== Xenopus tropicalis Keratin 61 (krt61) [A0A6I8Q7P8] ==

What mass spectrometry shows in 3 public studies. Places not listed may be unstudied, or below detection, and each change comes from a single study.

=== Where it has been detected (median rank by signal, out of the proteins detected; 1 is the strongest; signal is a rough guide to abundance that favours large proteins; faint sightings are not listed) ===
  toe tip | no. 150 of 2300 (1 study)
  toe tip with claw | no. 290 of 2100 (1 study)
  stratum corneum | no. 140 of 290 (1 study)
  back skin | no. 600 of 2100 (1 study)

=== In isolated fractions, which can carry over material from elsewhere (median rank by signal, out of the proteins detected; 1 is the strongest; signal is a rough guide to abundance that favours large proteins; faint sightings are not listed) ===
  skin, stratum corneum | no. 180 of 1200 (1 study)

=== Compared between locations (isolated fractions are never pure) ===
  Xenopus tropicalis | clawed inner toe tips vs back skin | 3.5× higher (n=3)